== glcB – Malate synthase G in Escherichia coli ==

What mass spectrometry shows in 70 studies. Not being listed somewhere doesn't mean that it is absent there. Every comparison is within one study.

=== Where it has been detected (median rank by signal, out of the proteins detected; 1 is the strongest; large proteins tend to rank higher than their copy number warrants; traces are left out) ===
cultured cells (Escherichia coli with Piromyces finnis)  rank 160 of 1600 (1 study)
biofilm  rank 250 of 2100 (2 studies, 230 to 270)
adhered cells  rank 260 of 1000 (1 study)
cultured cells  rank 410 of 1800 (62 studies, middle half 220 to 590)
cultured cells (Escherichia coli with Escherichia phage hildybeyeler)  rank 490 of 2400 (1 study)
cultured cells (Escherichia coli with Escherichia virus T7)  rank 1100 of 2700 (1 study)
biofilm (Proteus mirabilis with Escherichia coli)  rank 1800 of 5300 (1 study)
biofilm (Proteus mirabilis with Escherichia coli with Enterococcus faecalis)  rank 1900 of 5700 (1 study)

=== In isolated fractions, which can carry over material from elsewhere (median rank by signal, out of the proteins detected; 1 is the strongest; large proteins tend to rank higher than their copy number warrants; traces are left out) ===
cultured cells, Tris-soluble fraction  rank 100 of 830 (1 study)
cultured cells, inclusion bodies  rank 300 of 1100 (1 study)
cultured cells, soluble fraction  rank 600 of 2100 (1 study)

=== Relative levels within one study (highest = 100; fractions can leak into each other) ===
fractions of cultured cells: Tris-soluble fraction 100, Tris/Triton X-100-soluble fraction 1

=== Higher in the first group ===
Escherichia coli MG1655 cells grown in LB | dnaKJ and lon deletion vs wild type | 1.8x (n=2)
Escherichia coli K-12 MG1655 cells grown in Gutnick minimal medium and nitrogen-starved for 24 h | hfq deletion vs wild type | 1.5x (n=3)
engineered formatotrophic Escherichia coli K4 strains | evolved K4Me1 vs K4e parental strain | 1.9x (n=3)
engineered formatotrophic Escherichia coli K4 strains | evolved K4Me2 vs K4e parental strain | 1.7x (n=3)

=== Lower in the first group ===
Escherichia coli cells | pta mutant vs wild type | 7.7x (n=3)
Escherichia coli K-12 cells | norvaline added vs no addition, editing-deficient IleRS with clpB deletion | 1.5x (n=4)
Escherichia coli K-12 cells | norvaline added vs no addition, editing-deficient IleRS | 1.7x (n=4)
Escherichia coli W3110 Δrha cells carrying a rhamnose-inducible expression vector, grown in LB | periplasmic hGH production (DsbA signal peptide) vs empty vector | 2.3x (n=3)
Escherichia coli W3110 Δrha cells carrying a rhamnose-inducible expression vector, grown in LB | periplasmic hGH production (OmpA signal peptide) vs empty vector | 2.7x (n=3)
uropathogenic Escherichia coli CFT073 cells grown in MOPS glucose minimal medium | fur deletion vs wild type, anaerobic growth | 1.7x (n=3)
Escherichia coli K-12 cells growing in LB | 90 min outgrowth vs stationary phase (0 min) | 3.2x (n=2)
extraintestinal pathogenic Escherichia coli strain UTI89 grown in LB to mid-log phase | miaA deletion vs wild type | quantified only in wild type (n=3)
Escherichia coli K-12 MG1655 cells grown in Gutnick minimal medium and nitrogen-starved for 24 h | sdsR deletion vs wild type | 2x (n=3)
Escherichia coli ATCC 25922 grown to early stationary phase in Mueller-Hinton broth | nitroxoline-resistant mutant M1 vs wild type | 5.3x (n=4)
Escherichia coli ATCC 25922 grown to early stationary phase in Mueller-Hinton broth | nitroxoline-resistant mutant M7 vs wild type | 3.6x (n=4)
Escherichia coli ATCC 25922 grown to early stationary phase in Mueller-Hinton broth | nitroxoline-resistant mutant M10 vs wild type | 30x (n=4)
Escherichia coli K-12 MG1655 cultures | lon E240K suppressor vs rnpA49 parent, both at 30 C | 1.5x (n=2)
Escherichia coli K-12 MG1655 cultures | lon E240K suppressor vs rnpA49 parent, both at 40 C | 1.5x (n=2)
Escherichia coli BW25113 cells grown anaerobically in LB with nitrate | tusA deletion vs wild type | 1.5x (n=3)
Escherichia coli ATCC 25922 cells grown in LB to early stationary phase | corramycin (0.125x MIC) vs DMSO | 9.9x (n=4)
Escherichia coli cells grown in M9 minimal medium | glucose plus casamino acids vs glucose only, strain LY177 | 1.6x (n=3)
Escherichia coli BW25113 cells grown in Mueller Hinton broth, exponential phase | tolC ybjP double deletion vs wild type, exponential phase | 4.7x (n=3)
engineered E. coli strain MX203 cultures | 0.5 mM IPTG vs no IPTG, phaB plasmid | 1.6x (n=3)

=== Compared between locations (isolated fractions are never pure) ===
Escherichia coli K-12 MG1655 cells grown in LB to early stationary phase | Tris/Triton X-100-soluble fraction vs Tris-soluble fraction | 160x lower (n=3)